# Rhodotorula toruloides Globin domain containing protein (RHTO_00185)

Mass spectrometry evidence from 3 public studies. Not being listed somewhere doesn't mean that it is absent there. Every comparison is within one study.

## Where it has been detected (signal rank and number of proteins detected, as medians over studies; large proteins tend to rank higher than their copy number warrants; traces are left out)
• cultured cells	rank 230 of 2800 (3 studies, 180 to 940)

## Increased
• adapted strain with 20 mmol/L H2O2 (171 h) vs parental strain without H2O2 (168 h), both in late stationary phase [Rhodotorula toruloides cells grown on xylose in batch bioreactors]: 4-fold (n=3)

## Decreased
• 168 h late stationary phase vs 48 h exponential phase [Rhodotorula toruloides cells grown on xylose in batch bioreactors]: 1.9-fold (n=3)